**3'-phosphoadenosine 5'-phosphosulfate synthase 1 (PAPSS1) in Chlorocebus sabaeus**

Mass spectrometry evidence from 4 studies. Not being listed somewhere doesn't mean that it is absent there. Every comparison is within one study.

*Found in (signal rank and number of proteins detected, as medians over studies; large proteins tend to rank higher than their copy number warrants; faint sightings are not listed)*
* COS-7 cells  #1900 of 7900 (1 study)
* Vero E6 cells (Chlorocebus sabaeus with Severe acute respiratory syndrome coronavirus 2)  #2700 of 5300 (2 studies, 1600 to 3700)
* Vero E6 cells  #3100 of 5100 (2 studies, 2400 to 3900)